SAG-related sequence SRS19F (TGGT1_301180) in Toxoplasma gondii

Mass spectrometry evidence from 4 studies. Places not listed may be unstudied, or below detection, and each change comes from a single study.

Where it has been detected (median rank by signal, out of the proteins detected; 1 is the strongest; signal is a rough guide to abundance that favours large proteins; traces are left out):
tachyzoites  no. 1100 of 4400 (3 studies, 1100 to 1400)

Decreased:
RON13 knock-down vs parental ΔKu80 strain [extracellular RH ΔKu80 Toxoplasma gondii tachyzoites harvested from human foreskin fibroblast cultures]: 1.8× (n=4)
1% oxygen vs 21% oxygen, in parasites with wild-type TgPRO [Toxoplasma gondii tachyzoites (RH dKU80 background) complemented with TgPRO, grown in human fibroblasts and isolated]: 1.4× (n=3)